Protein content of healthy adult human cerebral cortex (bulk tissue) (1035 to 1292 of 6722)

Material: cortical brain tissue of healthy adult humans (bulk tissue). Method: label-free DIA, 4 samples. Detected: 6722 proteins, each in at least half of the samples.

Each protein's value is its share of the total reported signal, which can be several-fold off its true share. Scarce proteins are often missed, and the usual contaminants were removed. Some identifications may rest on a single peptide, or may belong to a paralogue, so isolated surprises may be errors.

Transcription elongation factor A protein-like 3 (TCEAL3): 86 ppm; Phosphatidylinositol 5-phosphate 4-kinase type-2 beta (PIP4K2B): 86 ppm; Mitochondrial carrier homolog 2 (MTCH2): 86 ppm; Transcription factor A, mitochondrial (TFAM): 86 ppm; Ras-related protein Rab-18 (RAB18): 86 ppm; Ubiquitin thioesterase OTUB1 (OTUB1): 86 ppm; Tropomyosin alpha-4 chain (TPM4): 86 ppm; Transmembrane emp24 domain-containing protein 7 (TMED7): 86 ppm; Brefeldin A-inhibited guanine nucleotide-exchange protein 2 (ARFGEF2): 86 ppm; Ectonucleoside triphosphate diphosphohydrolase 1 (ENTPD1): 85 ppm; Mitochondrial outer membrane protein SLC25A46 (SLC25A46): 85 ppm; Integrin beta-1 (ITGB1): 85 ppm; cAMP-dependent protein kinase type I-alpha regulatory subunit (PRKAR1A): 85 ppm; Protein phosphatase 1A (PPM1A): 85 ppm; Medium-chain specific acyl-CoA dehydrogenase, mitochondrial (ACADM): 85 ppm; ELAV-like protein 3 (ELAVL3): 85 ppm; E3 ubiquitin-protein ligase HUWE1 (HUWE1): 84 ppm; Spliceosome RNA helicase DDX39B (DDX39B): 84 ppm; RNA-binding motif protein, X chromosome (RBMX): 84 ppm; DnaJ homolog subfamily A member 1 (DNAJA1): 84 ppm; 3-hydroxyacyl-CoA dehydrogenase type-2 (HSD17B10): 84 ppm.
Carbonic anhydrase 14 (CA14): 84 ppm; Lon protease homolog, mitochondrial (LONP1): 84 ppm; Methionine aminopeptidase 2 (METAP2): 84 ppm; Receptor-type tyrosine-protein phosphatase alpha (PTPRA): 84 ppm; Glycogen synthase kinase-3 alpha (GSK3A): 84 ppm; Large ribosomal subunit protein eL33 (RPL35A): 84 ppm; Lupus La protein (SSB): 83 ppm; Serine/arginine-rich splicing factor 1 (SRSF1): 83 ppm; Coxsackievirus and adenovirus receptor (CXADR): 83 ppm; Microtubule-associated protein 1S (MAP1S): 83 ppm; Copine-6 (CPNE6): 83 ppm; Alpha-1-syntrophin (SNTA1): 83 ppm; Proteasome subunit beta type-6 (PSMB6): 83 ppm; Large ribosomal subunit protein eL30 (RPL30): 83 ppm; Rho GDP-dissociation inhibitor 2 (ARHGDIB): 83 ppm; Large ribosomal subunit protein uL6 (RPL9): 82 ppm; Adenosine 5'-monophosphoramidase HINT3 (HINT3): 82 ppm; Phosphatidylinositol 4-kinase alpha (PI4KA): 82 ppm; Glycogenin-1 (GYG1): 82 ppm; ADP-ribosylation factor 4 (ARF4): 82 ppm; NSFL1 cofactor p47 (NSFL1C): 82 ppm.
Filamin-B (FLNB): 82 ppm; Drebrin (DBN1): 82 ppm; Leucine-rich glioma-inactivated protein 1 (LGI1): 82 ppm; Probable proton-coupled zinc antiporter SLC30A3 (SLC30A3): 82 ppm; RNA-binding protein EWS (EWSR1): 81 ppm; Proteasome subunit alpha type-6 (PSMA6): 81 ppm; Heterogeneous nuclear ribonucleoprotein M (HNRNPM): 81 ppm; Syntaxin-binding protein 5 (STXBP5): 81 ppm; Protein HTATIP2 (HTATIP2): 81 ppm; Neurexin-1 (NRXN1): 81 ppm; Ras-related protein M-Ras (MRAS): 81 ppm; Ras-related protein Rap-1b (RAP1B): 81 ppm; Translationally-controlled tumor protein (TPT1): 80 ppm; Small ribosomal subunit protein eS6 (RPS6): 80 ppm; Drebrin-like protein (DBNL): 80 ppm; PC4 and SFRS1-interacting protein (PSIP1): 80 ppm; Ras-related protein Rab-11B (RAB11B): 80 ppm; Immunoglobulin lambda constant 2 (IGLC2/IGLC3): 80 ppm; Epsin-1 (EPN1): 80 ppm; Prostaglandin reductase 3 (PTGR3): 80 ppm; Small ribosomal subunit protein uS12 (RPS23): 80 ppm.
V-type proton ATPase subunit C 1 (ATP6V1C1): 80 ppm; Beta-2-syntrophin (SNTB2): 79 ppm; Metabotropic glycine receptor (GPR158): 79 ppm; Mitochondrial adenyl nucleotide antiporter SLC25A25 (SLC25A25): 79 ppm; Nuclear migration protein nudC (NUDC): 79 ppm; Microtubule-associated protein RP/EB family member 2 (MAPRE2): 79 ppm; Proteasome subunit alpha type-1 (PSMA1): 79 ppm; Rho guanine nucleotide exchange factor 7 (ARHGEF7): 79 ppm; Inactive phospholipase C-like protein 1 (PLCL1): 79 ppm; Huntingtin-interacting protein 1 (HIP1): 79 ppm; Prostaglandin reductase 2 (PTGR2): 79 ppm; Protein disulfide-isomerase (P4HB): 78 ppm; Bifunctional glutamate/proline--tRNA ligase (EPRS1): 78 ppm; Peflin (PEF1): 78 ppm; Propionyl-CoA carboxylase beta chain, mitochondrial (PCCB): 78 ppm; UPF0696 protein C11orf68 (C11orf68): 78 ppm; L-xylulose reductase (DCXR): 78 ppm; MICOS complex subunit MIC19 (CHCHD3): 78 ppm; Myosin regulatory light polypeptide 9 (MYL9): 78 ppm; Extended synaptotagmin-1 (ESYT1): 78 ppm; Transcription intermediary factor 1-beta (TRIM28): 77 ppm.
AP-1 complex subunit mu-1 (AP1M1): 77 ppm; Kinesin-like protein KIF2A (KIF2A): 76 ppm; Noelin (OLFM1): 76 ppm; BDNF/NT-3 growth factors receptor (NTRK2): 76 ppm; Rap1 GTPase-activating protein 2 (RAP1GAP2): 76 ppm; Presequence protease, mitochondrial (PITRM1): 76 ppm; Glutathione S-transferase Mu 3 (GSTM3): 76 ppm; S-methyl-5'-thioadenosine phosphorylase (MTAP): 76 ppm; Calpain small subunit 1 (CAPNS1): 76 ppm; Guanine nucleotide-binding protein-like 1 (GNL1): 75 ppm; Delta-aminolevulinic acid dehydratase (ALAD): 75 ppm; Actin-related protein 2/3 complex subunit 2 (ARPC2): 75 ppm; Large ribosomal subunit protein uL1 (RPL10A): 75 ppm; V-type proton ATPase subunit E 1 (ATP6V1E1): 75 ppm; WD repeat-containing protein 44 (WDR44): 75 ppm; Ephrin-B3 (EFNB3): 75 ppm; Immunoglobulin heavy constant alpha 1 (IGHA1): 75 ppm; OCIA domain-containing protein 1 (OCIAD1): 75 ppm; Coatomer subunit delta (ARCN1): 75 ppm; Phospholysine phosphohistidine inorganic pyrophosphate phosphatase (LHPP): 75 ppm; Cysteine and histidine-rich domain-containing protein 1 (CHORDC1): 75 ppm.
Actin nucleation-promoting factor WASL (WASL): 74 ppm; KH domain-containing, RNA-binding, signal transduction-associated protein 1 (KHDRBS1): 74 ppm; Histone H1.4 (H1-4): 74 ppm; Ubiquitin recognition factor in ER-associated degradation protein 1 (UFD1): 74 ppm; Density-regulated protein (DENR): 74 ppm; Prolyl endopeptidase-like (PREPL): 74 ppm; Ephrin type-A receptor 4 (EPHA4): 74 ppm; BAR/IMD domain-containing adapter protein 2 (BAIAP2): 74 ppm; 2-iminobutanoate/2-iminopropanoate deaminase (RIDA): 73 ppm; ATPase family AAA domain-containing protein 3A (ATAD3A): 73 ppm; Rho-associated protein kinase 2 (ROCK2): 73 ppm; Glyoxylate reductase/hydroxypyruvate reductase (GRHPR): 73 ppm; Phospholipid phosphatase 3 (PLPP3): 73 ppm; NADH dehydrogenase [ubiquinone] 1 beta subcomplex subunit 8, mitochondrial (NDUFB8): 73 ppm; CD63 antigen (CD63): 73 ppm; Succinate--CoA ligase [GDP-forming] subunit beta, mitochondrial (SUCLG2): 73 ppm; Casein kinase II subunit alpha (CSNK2A1): 73 ppm; Rho guanine nucleotide exchange factor 11 (ARHGEF11): 73 ppm; Protein lin-7 homolog C (LIN7C): 73 ppm; UDP-glucose:glycoprotein glucosyltransferase 1 (UGGT1): 72 ppm; Cytoskeleton-associated protein 5 (CKAP5): 72 ppm.
Catalase (CAT): 72 ppm; Ribosyldihydronicotinamide dehydrogenase [quinone] (NQO2): 72 ppm; Pre-mRNA-processing-splicing factor 8 (PRPF8): 72 ppm; Guanine nucleotide-binding protein G(z) subunit alpha (GNAZ): 72 ppm; Sorbin and SH3 domain-containing protein 1 (SORBS1): 72 ppm; Peripheral plasma membrane protein CASK (CASK): 72 ppm; SEC14-like protein 2 (SEC14L2): 72 ppm; Peptidyl-prolyl cis-trans isomerase D (PPID): 72 ppm; Ankyrin-3 (ANK3): 72 ppm; DBH-like monooxygenase protein 1 (MOXD1): 71 ppm; Staphylococcal nuclease domain-containing protein 1 (SND1): 71 ppm; Immediate early response gene 5 protein (IER5): 71 ppm; Phospholipid-transporting ATPase IF (ATP11B): 71 ppm; NudC domain-containing protein 3 (NUDCD3): 71 ppm; Myotubularin-related protein 5 (SBF1): 71 ppm; Glucosamine-6-phosphate deaminase 1 (GNPDA1): 71 ppm; EH domain-containing protein 1 (EHD1): 71 ppm; Prolow-density lipoprotein receptor-related protein 1 (LRP1): 71 ppm; KH domain-containing RNA-binding protein QKI (QKI): 70 ppm; GDNF family receptor alpha-2 (GFRA2): 70 ppm; AP-3 complex subunit mu-2 (AP3M2): 70 ppm.
Lysosomal alpha-glucosidase (GAA): 70 ppm; Cysteine--tRNA ligase, cytoplasmic (CARS1): 70 ppm; Neuroblast differentiation-associated protein AHNAK (AHNAK): 70 ppm; 26S proteasome non-ATPase regulatory subunit 2 (PSMD2): 70 ppm; Apolipoprotein E (APOE): 70 ppm; Uncharacterized protein KIAA0513 (KIAA0513): 70 ppm; MICOS complex subunit MIC25 (CHCHD6): 70 ppm; HLA class I histocompatibility antigen, A alpha chain (HLA-A): 69 ppm; ADP-ribosylation factor GTPase-activating protein 1 (ARFGAP1): 69 ppm; Galectin-3 (LGALS3): 69 ppm; Ras-related protein Rab-35 (RAB35): 69 ppm; Cold-inducible RNA-binding protein (CIRBP): 69 ppm; Phospholipid scramblase 3 (PLSCR3): 69 ppm; [Pyruvate dehydrogenase (acetyl-transferring)] kinase isozyme 3, mitochondrial (PDK3): 69 ppm; Threonine--tRNA ligase 1, cytoplasmic (TARS1): 69 ppm; Protein SCO1 homolog, mitochondrial (SCO1): 69 ppm; Stomatin (STOM): 68 ppm; DNA-dependent protein kinase catalytic subunit (PRKDC): 68 ppm; Ubiquitin-like modifier-activating enzyme 6 (UBA6): 68 ppm; Heterogeneous nuclear ribonucleoprotein H (HNRNPH1): 68 ppm; Golgi apparatus protein 1 (GLG1): 68 ppm.
Microtubule-actin cross-linking factor 1, isoforms 1/2/3/4/5 (MACF1): 68 ppm; Ubiquitin carboxyl-terminal hydrolase 5 (USP5): 68 ppm; Dolichyl-diphosphooligosaccharide--protein glycosyltransferase subunit 1 (RPN1): 68 ppm; Proteasomal ubiquitin receptor ADRM1 (ADRM1): 68 ppm; Elongin-B (ELOB): 68 ppm; Ketosamine-3-kinase (FN3KRP): 68 ppm; Erlin-2 (ERLIN2): 68 ppm; ATP synthase F(1) complex subunit epsilon, mitochondrial (ATP5F1E/ATP5F1EP2): 68 ppm; Lamina-associated polypeptide 2, isoform alpha (TMPO): 67 ppm; Enoyl-CoA delta isomerase 1, mitochondrial (ECI1): 67 ppm; Desmoplakin (DSP): 67 ppm; Inorganic pyrophosphatase 2, mitochondrial (PPA2): 67 ppm; Sodium- and chloride-dependent GABA transporter 1 (SLC6A1): 67 ppm; Shootin-1 (SHTN1): 67 ppm; Formin-binding protein 1 (FNBP1): 67 ppm; Protein phosphatase 1B (PPM1B): 67 ppm; Peptidyl-prolyl cis-trans isomerase-like 1 (PPIL1): 67 ppm; FSD1-like protein (FSD1L): 67 ppm; Small glutamine-rich tetratricopeptide repeat-containing protein alpha (SGTA): 67 ppm; Deaminated glutathione amidase (NIT1): 67 ppm; Voltage-gated potassium channel subunit beta-2 (KCNAB2): 66 ppm.
ATP synthase F(0) complex subunit g, mitochondrial (ATP5MG): 66 ppm; Angiotensinogen (AGT): 66 ppm; ATP-dependent RNA helicase DHX30 (DHX30): 66 ppm; MAP kinase-activating death domain protein (MADD): 66 ppm; Prostaglandin reductase 1 (PTGR1): 66 ppm; Ran-specific GTPase-activating protein (RANBP1): 66 ppm; BOS complex subunit NCLN (NCLN): 66 ppm; Propionyl-CoA carboxylase alpha chain, mitochondrial (PCCA): 66 ppm; RAB11-binding protein RELCH (RELCH): 66 ppm; 3-hydroxyisobutyryl-CoA hydrolase, mitochondrial (HIBCH): 66 ppm; Protein disulfide-isomerase TMX3 (TMX3): 66 ppm; Protein lin-7 homolog A (LIN7A): 66 ppm; CD81 antigen (CD81): 66 ppm; Claudin domain-containing protein 1 (CLDND1): 66 ppm; Thiosulfate sulfurtransferase (TST): 65 ppm; DNA-directed RNA polymerase II subunit RPB1 (POLR2A): 65 ppm; LIM and calponin homology domains-containing protein 1 (LIMCH1): 65 ppm; G-protein coupled receptor family C group 5 member B (GPRC5B): 65 ppm; Galectin-related protein (LGALSL): 65 ppm; Heat shock 70 kDa protein 12A (HSPA12A): 65 ppm; Immunoglobulin heavy constant gamma 3 (IGHG3): 65 ppm.
Tetratricopeptide repeat protein 1 (TTC1): 65 ppm; Mitochondrial potassium channel ATP-binding subunit (ABCB8): 64 ppm; NADP-dependent malic enzyme (ME1): 64 ppm; AP-2 complex subunit sigma (AP2S1): 64 ppm; Plexin-A4 (PLXNA4): 64 ppm; Lysophosphatidylserine lipase ABHD12 (ABHD12): 64 ppm; Secretory carrier-associated membrane protein 1 (SCAMP1): 64 ppm; Abl interactor 1 (ABI1): 64 ppm; Cytochrome c oxidase subunit 5B, mitochondrial (COX5B): 64 ppm; Pre-mRNA-processing factor 19 (PRPF19): 64 ppm; Sorting nexin-1 (SNX1): 64 ppm; Rab GTPase-binding effector protein 1 (RABEP1): 64 ppm; Sodium channel regulatory subunit beta-3 (SCN3B): 64 ppm; Integrin alpha-V (ITGAV): 64 ppm; Proteasome subunit alpha type-2 (PSMA2): 64 ppm; Syntaxin-7 (STX7): 63 ppm; Vesicle-associated membrane protein 2 (VAMP2): 63 ppm; 3-hydroxyisobutyrate dehydrogenase, mitochondrial (HIBADH): 63 ppm; LanC-like protein 2 (LANCL2): 63 ppm; Striatin (STRN): 63 ppm; Putative hydrolase DDAH2 (DDAH2): 63 ppm.
Dual specificity mitogen-activated protein kinase kinase 2 (MAP2K2): 63 ppm; Haloacid dehalogenase-like hydrolase domain-containing protein 2 (HDHD2): 63 ppm; Non-POU domain-containing octamer-binding protein (NONO): 63 ppm; Endoplasmic reticulum junction formation protein lunapark (LNPK): 63 ppm; Glypican-1 (GPC1): 63 ppm; Kynurenine--oxoglutarate transaminase 3 (KYAT3): 63 ppm; Serine/threonine-protein phosphatase CPPED1 (CPPED1): 63 ppm; Large ribosomal subunit protein uL4 (RPL4): 63 ppm; (E3-independent) E2 ubiquitin-conjugating enzyme (UBE2O): 63 ppm; Dynactin subunit 4 (DCTN4): 63 ppm; Synaptogyrin-2 (SYNGR2): 63 ppm; Cullin-3 (CUL3): 62 ppm; Endophilin-B2 (SH3GLB2): 62 ppm; N-acylneuraminate cytidylyltransferase (CMAS): 62 ppm; Aspartoacylase (ASPA): 62 ppm; Calponin-3 (CNN3): 62 ppm; Rho GTPase-activating protein 26 (ARHGAP26): 62 ppm; Protein RUFY3 (RUFY3): 62 ppm; Protein LYRIC (MTDH): 62 ppm; ELAV-like protein 1 (ELAVL1): 62 ppm; Cell death-inducing p53-target protein 1 (CDIP1): 62 ppm.
Protein phosphatase inhibitor 2 (PPP1R2): 62 ppm; 26S proteasome non-ATPase regulatory subunit 4 (PSMD4): 62 ppm; Sideroflexin-5 (SFXN5): 62 ppm; Ras-related protein Rab-14 (RAB14): 61 ppm; Coiled-coil domain-containing protein 6 (CCDC6): 61 ppm; Dolichyl-diphosphooligosaccharide--protein glycosyltransferase 48 kDa subunit (DDOST): 61 ppm.